== SAUSA300_2403 (Putative lipoprotein), Staphylococcus aureus [A0A0H2XG58] ==

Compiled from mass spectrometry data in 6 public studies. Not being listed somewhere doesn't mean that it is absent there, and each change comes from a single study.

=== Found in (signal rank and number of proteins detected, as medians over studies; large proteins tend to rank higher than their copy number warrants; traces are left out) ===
* cultured cells	#430 of 1400 (6 studies, 290 to 630)

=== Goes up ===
* 16 h vs 3 h of growth — secreted proteins from Staphylococcus aureus USA300 LAC cultures grown in TSB — 3.2-fold (n=4)
* growth in milk vs growth on bovine serum — Staphylococcus aureus JE2 (MRSA) cultures grown on agar — 2.1-fold (n=5)

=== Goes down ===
* cefazolin (16 µg/mL) vs untreated — Staphylococcus aureus USA300 JE2 cultures in BHI broth — 1.7-fold (n=3)